**Chlamydomonas reinhardtii CHLRE_05g232200v5 – NADH:ubiquinone reductase (non-electrogenic)**

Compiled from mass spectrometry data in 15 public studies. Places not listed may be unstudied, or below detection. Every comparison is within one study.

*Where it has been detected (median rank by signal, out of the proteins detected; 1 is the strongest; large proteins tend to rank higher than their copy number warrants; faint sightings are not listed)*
  cultured cells  no. 1000 of 2600 (12 studies, middle half 880 to 1100)

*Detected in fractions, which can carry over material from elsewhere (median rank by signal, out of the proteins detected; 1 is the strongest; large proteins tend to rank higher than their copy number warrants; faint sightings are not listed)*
  thylakoids, BN-PAGE gel region  no. 50 of 820 (1 study)
  cultured cells, thylakoid membranes  no. 320 of 1300 (1 study)
  cultured cells, thylakoids  no. 480 of 2200 (1 study)

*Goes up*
  very low CO2 (24 h) vs high CO2, in wild type [Chlamydomonas reinhardtii CC-4349 cells grown photoautotrophically]: 2.3× (n=6)

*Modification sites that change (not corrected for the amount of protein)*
  S49 phosphorylation (CHLRE_05g232200v5): PetD ΔN vs wild type [Chlamydomonas reinhardtii cells]: 2.6× lower (n=4)